**PCYOX1 (Prenylcysteine oxidase 1) in Homo sapiens (entries 1 to 242 of 1213)**

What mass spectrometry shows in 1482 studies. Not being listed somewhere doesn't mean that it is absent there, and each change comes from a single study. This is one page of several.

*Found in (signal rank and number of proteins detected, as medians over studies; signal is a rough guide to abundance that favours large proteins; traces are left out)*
  mammary xenograft tumor (Homo sapiens with Mus musculus) — no. 140 of 8100 (1 study)
  myospheres — no. 83 of 2500 (1 study)
  cultured adipocytes — no. 130 of 6000 (1 study)
  thoracic aorta — no. 180 of 6800 (1 study)
  bile duct — no. 160 of 4600 (1 study)
  adipocytes — no. 150 of 3700 (2 studies, 110 to 200)
  retinal pigment epithelium — no. 230 of 7100 (1 study)
  osteoblasts — no. 280 of 7100 (1 study)
  hepatic stellate cells — no. 290 of 6400 (1 study)
  proximal tubular epithelial cells — no. 290 of 6400 (1 study)
  TT cells — no. 340 of 8100 (1 study)
  organotypic epidermis — no. 310 of 6700 (1 study)
  craniopharyngioma — no. 230 of 3600 (1 study)
  iPSC-derived cardioids — no. 260 of 4600 (1 study)
  articular chondrocytes — no. 340 of 7200 (1 study)
  Tig120 fibroblasts — no. 240 of 3500 (1 study)
  subcutaneous adipose tissue — no. 230 of 3100 (4 studies, 140 to 410)
  C3A cells — no. 240 of 3400 (1 study)
  temporal artery — no. 270 of 4200 (1 study)
  brown adipocytes — no. 240 of 3100 (1 study)
  cervical squamous cell carcinoma cells — no. 360 of 6300 (1 study)
  iPSC-derived retinal pigment epithelium — no. 400 of 7600 (1 study)
  skeletal muscle myotubes — no. 270 of 3400 (2 studies, 180 to 370)
  hepatocyte-like cells — no. 270 of 3300 (1 study)
  muscle-tendon tissue — no. 260 of 3000 (1 study)
  HepAD38 cells — no. 310 of 4400 (1 study)
  cardiac fibroblasts — no. 260 of 3200 (2 studies, 210 to 320)
  valve interstitial cells — no. 410 of 7600 (1 study)
  WI-38 cells — no. 240 of 2500 (1 study)
  iPSC-derived dopaminergic neurons — no. 460 of 8800 (1 study)
  visceral adipose tissue — no. 240 of 2300 (3 studies, 180 to 260)
  skin tumor — no. 400 of 6500 (1 study)
  anterior lens capsule — no. 380 of 5500 (1 study)
  HBLAK cells — no. 260 of 2400 (1 study)
  N/TERT-1 keratinocytes — no. 460 of 6900 (1 study)
  intestinal organoid monolayers (Homo sapiens with microbial community) — no. 440 of 6300 (1 study)
  iris — no. 290 of 2800 (1 study)
  hepatic progenitor cells — no. 330 of 3400 (1 study)
  MRC-5 cells (Homo sapiens with Simian adenovirus Y25 with Severe acute respiratory syndrome coronavirus 2) — no. 450 of 5900 (1 study)
  iPSC-derived astrocytes — no. 480 of 6800 (4 studies, 280 to 1000)
  synovial membrane — no. 490 of 7000 (1 study)
  occipital artery — no. 380 of 4200 (1 study)
  iPSC-derived endothelial cells — no. 490 of 6700 (1 study)
  cartilage — no. 150 of 620 (1 study)
  coronary artery smooth muscle cells — no. 380 of 3600 (2 studies, 250 to 510)
  Huh7 cells (Homo sapiens with MERS coronavirus) — no. 520 of 6900 (1 study)
  hepatocytes — no. 380 of 3500 (7 studies, 310 to 930)
  synovial fibroblasts — no. 300 of 2200 (3 studies, 160 to 1400)
  MRC-5 cells — no. 380 of 3500 (3 studies, 380 to 2300)
  prostate cancer organoids — no. 550 of 7100 (1 study)
  kidney cortex — no. 450 of 4600 (2 studies, 350 to 540)
  bone marrow stromal cells — no. 350 of 2800 (2 studies, 320 to 380)
  skull bone marrow — no. 440 of 4300 (1 study)
  dermal fibroblasts — no. 480 of 5300 (10 studies, middle half 310 to 1100)
  skin mast cells — no. 360 of 2900 (1 study)
  PNT1A cells — no. 480 of 5300 (1 study)
  retina — no. 430 of 4100 (2 studies, 360 to 500)
  pancreas — no. 400 of 3600 (6 studies, 40 to 720)
  cancer-associated fibroblasts — no. 550 of 6700 (2 studies, 510 to 600)
  adipose tissue mast cells — no. 370 of 3000 (1 study)
  placenta barrier model — no. 570 of 7000 (1 study)
  kidney tubular epithelial cells — no. 660 of 9200 (1 study)
  NCI-H660 cells — no. 680 of 9500 (1 study)
  ovary — no. 420 of 3600 (2 studies, 400 to 440)
  3D bone model — no. 410 of 3300 (1 study)
  sensorimotor cortex — no. 400 of 3200 (1 study)
  Huh7 cells (Homo sapiens with SARS coronavirus) — no. 570 of 6500 (1 study)
  bone marrow mesenchymal stromal cells — no. 500 of 4800 (2 studies, 300 to 700)
  Caco-2 cells — no. 500 of 4900 (6 studies, 190 to 3900)
  RH36 cells — no. 470 of 4300 (1 study)
  VM-Cub-1 cells — no. 350 of 2400 (1 study)
  astrocytes (Homo sapiens with Human immunodeficiency virus 1 with Severe acute respiratory syndrome coronavirus 2) — no. 540 of 5600 (1 study)
  amnion — no. 340 of 2100 (1 study)
  left ventricle myocardium — no. 380 of 2700 (2 studies, 320 to 450)
  thyroid gland — no. 460 of 4000 (3 studies, 310 to 620)
  HSMM-C3 cells — no. 470 of 4100 (1 study)
  iPSC-derived midbrain dopaminergic neurons — no. 610 of 6800 (2 studies, 510 to 700)
  stem cell-derived cerebral organoids — no. 550 of 5600 (1 study)
  BJ fibroblasts — no. 370 of 2500 (1 study)
  astrocytes (Homo sapiens with Severe acute respiratory syndrome coronavirus 2) — no. 560 of 5600 (1 study)
  liver spheroids — no. 460 of 3700 (2 studies, 450 to 460)
  middle temporal gyrus — no. 430 of 3200 (1 study)
  fibroblasts (Homo sapiens with Human betaherpesvirus 5) — no. 630 of 6900 (1 study)
  internal thoracic artery endothelial cells — no. 420 of 3000 (1 study)
  cartilage chondrocytes — no. 420 of 3100 (1 study)
  HFF-1 cells (Homo sapiens with Human betaherpesvirus 5) — no. 540 of 5100 (1 study)
  limbal epithelial stem cells — no. 490 of 4100 (1 study)
  carotid atherosclerotic plaque — no. 420 of 3000 (2 studies, 390 to 450)
  induced neurons — no. 590 of 5900 (5 studies, 360 to 930)
  KYSE-270 cells — no. 700 of 8300 (1 study)
  differentiated neurons — no. 440 of 3200 (1 study)
  soleus muscle — no. 530 of 4700 (2 studies, 350 to 720)
  QH cells — no. 460 of 3500 (1 study)
  lentoid bodies — no. 730 of 8700 (1 study)
  SGBS preadipocytes — no. 400 of 2600 (1 study)
  oocytes — no. 350 of 1900 (1 study)
  cortical organoids — no. 550 of 4800 (5 studies, 350 to 970)
  HFE145 cells — no. 390 of 2400 (1 study)
  MKN45 cells — no. 390 of 2400 (1 study)
  cerebral organoids — no. 600 of 5400 (9 studies, middle half 540 to 1000)
  SW1710 cells — no. 410 of 2500 (1 study)
  BT-20 cells — no. 640 of 6000 (2 studies, 540 to 740)
  interventricular septum — no. 610 of 5400 (1 study)
  endometrial stromal cells — no. 290 of 1300 (1 study)
  medulloblastoma tumor — no. 750 of 8300 (1 study)
  HFFF2 cells — no. 680 of 6700 (1 study)
  breast — no. 420 of 2600 (5 studies, 290 to 660)
  lung tumor — no. 570 of 4700 (5 studies, 510 to 890)
  ARPE-19 cells — no. 680 of 6600 (2 studies, 380 to 970)
  alveoli — no. 310 of 1400 (1 study)
  paraganglioma — no. 490 of 3500 (1 study)
  iPSC-derived podocytes — no. 490 of 3400 (1 study)
  cytotrophoblast progenitor cells — no. 450 of 2900 (1 study)
  vertebra bone marrow — no. 620 of 5400 (1 study)
  testicular peritubular cells — no. 430 of 2600 (2 studies, 380 to 480)
  LX-2 cells — no. 720 of 7300 (2 studies, 580 to 870)
  intermediate monocytes — no. 540 of 4100 (1 study)
  Caco-2 cells (Homo sapiens with Severe acute respiratory syndrome coronavirus 2) — no. 610 of 5100 (4 studies, 560 to 1100)
  bone marrow stromal stem cells — no. 520 of 3700 (1 study)
  iPSC-derived neural cells — no. 780 of 8300 (1 study)
  lens capsule — no. 220 of 680 (2 studies, 190 to 260)
  liver microtissues — no. 310 of 1300 (1 study)
  brain organoids (Homo sapiens with Oropouche virus) — no. 630 of 5200 (1 study)
  colon goblet cells — no. 710 of 6800 (1 study)
  mitral valve — no. 480 of 3000 (1 study)
  cardiac microtissue — no. 500 of 3300 (1 study)
  DKFZ-BT66 cells — no. 660 of 5700 (1 study)
  liver — no. 600 of 4700 (21 studies, middle half 430 to 740)
  MEL202 R625G-DEG cells — no. 790 of 7900 (1 study)
  femoral artery — no. 540 of 3600 (1 study)
  induced hepatocytes — no. 690 of 5900 (1 study)
  pericytes — no. 720 of 6500 (1 study)
  uterosacral ligament — no. 270 of 870 (1 study)
  hepatocyte spheroids — no. 510 of 3200 (3 studies, 440 to 540)
  adrenal gland — no. 720 of 6300 (3 studies, 420 to 900)
  HepG2 cells — no. 700 of 5800 (21 studies, middle half 390 to 950)
  Huh-7 Lunet cells — no. 470 of 2700 (1 study)
  A549 cells (Homo sapiens with Human adenovirus C serotype 5) — no. 690 of 5600 (1 study)
  CHLA-266 cells — no. 490 of 2700 (1 study)
  lung alveoli — no. 380 of 1700 (1 study)
  kidney — no. 490 of 2700 (10 studies, middle half 420 to 600)
  feces — no. 230 of 610 (1 study)
  aortic valve — no. 580 of 3800 (1 study)
  iPSC-derived skeletal muscle cells — no. 320 of 1200 (1 study)
  left ventricle — no. 660 of 5000 (5 studies, 470 to 1200)
  mesangial cells — no. 780 of 6800 (1 study)
  iPSC-derived microglia — no. 650 of 4800 (4 studies, 560 to 870)
  fibroblasts — no. 710 of 5700 (6 studies, 560 to 1400)
  GP2d cells — no. 740 of 6200 (1 study)
  dermis — no. 480 of 2500 (2 studies, 340 to 610)
  osteosarcoma cells — no. 800 of 7100 (1 study)
  skull — no. 620 of 4200 (2 studies, 510 to 730)
  nasal mucosa — no. 470 of 2400 (2 studies, 430 to 510)
  glomeruli — no. 600 of 3800 (2 studies, 580 to 630)
  meibomian gland carcinoma cells — no. 600 of 3800 (1 study)
  ovarian tumor — no. 840 of 7300 (3 studies, 660 to 980)
  carotid artery — no. 460 of 2200 (1 study)
  kidney tubulointerstitium — no. 810 of 6800 (1 study)
  cardiac endothelial cells — no. 910 of 8400 (1 study)
  medulloblastoma — no. 870 of 7700 (2 studies, 730 to 1000)
  1411H cells — no. 450 of 2100 (1 study)
  OV231 cells — no. 840 of 7200 (1 study)
  temporal cortex — no. 690 of 4800 (2 studies, 660 to 720)
  epiretinal membrane — no. 340 of 1200 (1 study)
  urothelial tumor cells — no. 610 of 3700 (1 study)
  patient-derived tumoroids — no. 810 of 6600 (1 study)
  NUGC-4 cells — no. 480 of 2300 (1 study)
  metastatic pancreatic ductal adenocarcinoma tumor — no. 840 of 7000 (1 study)
  pelvis — no. 740 of 5400 (1 study)
  A549 cells (Homo sapiens with Influenza A virus) — no. 850 of 7100 (4 studies, 620 to 1000)
  skeletal muscle — no. 460 of 2100 (17 studies, middle half 380 to 590)
  infrarenal aorta — no. 490 of 2300 (1 study)
  surgical drain fluid — no. 420 of 1700 (1 study)
  pancreatic β-like cell spheroids — no. 490 of 2400 (1 study)
  right atrial appendage — no. 640 of 3900 (1 study)
  anus — no. 520 of 2600 (1 study)
  right ventricle myocardium — no. 530 of 2600 (1 study)
  enteroids — no. 820 of 6300 (1 study)
  primary hepatocytes — no. 730 of 4900 (3 studies, 480 to 780)
  blood outgrowth endothelial cells — no. 950 of 8300 (1 study)
  meningioma — no. 420 of 1600 (2 studies, 400 to 440)
  SU.86.86 cells — no. 930 of 7900 (1 study)
  jejunal enteroids — no. 860 of 6700 (1 study)
  liver sinusoidal endothelial cells — no. 860 of 6800 (1 study)
  intestinal epithelial cell monolayers — no. 770 of 5500 (1 study)
  iPSC-derived neurons — no. 860 of 6800 (6 studies, 740 to 2400)
  1321N1 cells — no. 1100 of 11000 (1 study)
  pancreatic neuroendocrine neoplasm — no. 880 of 7000 (1 study)
  MNT-1 cells — no. 800 of 5800 (2 studies, 510 to 1100)
  seminal vesicle — no. 450 of 1800 (1 study)
  meninges — no. 560 of 2800 (2 studies, 500 to 610)
  synovial fluid — no. 230 of 490 (1 study)
  CD4+CCR6+ T cells — no. 750 of 5000 (1 study)
  olfactory neuroepithelial cells — no. 580 of 2900 (1 study)
  exhaled breath condensate — no. 180 of 270 (1 study)
  SW1463 cells — no. 990 of 8600 (1 study)
  amniotic fluid cells — no. 560 of 2700 (1 study)
  midbrain organoids — no. 710 of 4400 (2 studies, 340 to 1100)
  pancreatic islets — no. 740 of 4700 (3 studies, 450 to 850)
  iPSC-derived cortical neurons — no. 800 of 5500 (2 studies, 420 to 1200)
  left atrium — no. 790 of 5300 (1 study)
  thyroid — no. 480 of 1900 (3 studies, 320 to 850)
  A549-hACE2 cells — no. 900 of 6700 (1 study)
  Purkinje cells — no. 640 of 3400 (1 study)
  heart — no. 580 of 2800 (5 studies, 530 to 1000)
  blood plasma — no. 230 of 440 (29 studies, middle half 220 to 270)
  MCF7 and T47D cells — no. 950 of 7400 (1 study)
  K029A cells — no. 900 of 6600 (1 study)
  pancreatic duct-like organoids — no. 800 of 5200 (2 studies, 220 to 1400)
  lymph node — no. 500 of 2000 (1 study)
  placenta — no. 500 of 2000 (2 studies, 380 to 620)
  blood serum — no. 240 of 450 (14 studies, middle half 200 to 290)
  LS180 cells — no. 1200 of 11000 (1 study)
  follicular fluid — no. 350 of 980 (1 study)
  liver endothelial cells — no. 1000 of 8400 (1 study)
  LM3 cells — no. 820 of 5300 (1 study)
  urothelial tumoroids — no. 700 of 3800 (1 study)
  patient-derived glioblastoma cells — no. 720 of 4100 (1 study)
  honeycomb cyst airway — no. 670 of 3500 (1 study)
  HFF cells infected with parasites (Toxoplasma gondii with Homo sapiens) — no. 720 of 4000 (1 study)
  A549 cells — no. 900 of 6200 (29 studies, middle half 740 to 1200)
  skeletal muscle fibers — no. 530 of 2200 (7 studies, 130 to 710)
  cancer cell lines — no. 930 of 6600 (1 study)
  CuFi-5 cells — no. 700 of 3700 (1 study)
  lung endothelial cells — no. 1100 of 8500 (1 study)
  memory T cells — no. 860 of 5500 (1 study)
  stem cell-derived cardiomyocyte aggregates — no. 720 of 4000 (1 study)
  epithelium overlying fibroblastic foci — no. 580 of 2500 (1 study)
  Calu-3 cells — no. 1000 of 7400 (2 studies, 590 to 1400)
  myocardium — no. 620 of 2800 (1 study)
  AGS cells — no. 840 of 5300 (3 studies, 580 to 1800)
  urinary bladder — no. 790 of 4600 (1 study)
  neurons — no. 890 of 5800 (1 study)
  mammary gland — no. 360 of 950 (1 study)
  A549-hACE2 cells (Homo sapiens with Severe acute respiratory syndrome coronavirus 2) — no. 960 of 6700 (1 study)
  diffuse intrinsic pontine glioma cells — no. 600 of 2600 (1 study)
  skin organoid epidermis — no. 990 of 7100 (1 study)
  tubulointerstitium — no. 420 of 1300 (1 study)
  293T cells (Homo sapiens with Severe acute respiratory syndrome coronavirus 2) — no. 1000 of 7600 (1 study)
  CHME3 cells — no. 730 of 3800 (1 study)
  GAMG cells — no. 990 of 7000 (2 studies, 420 to 1600)
  naive T cells — no. 870 of 5400 (1 study)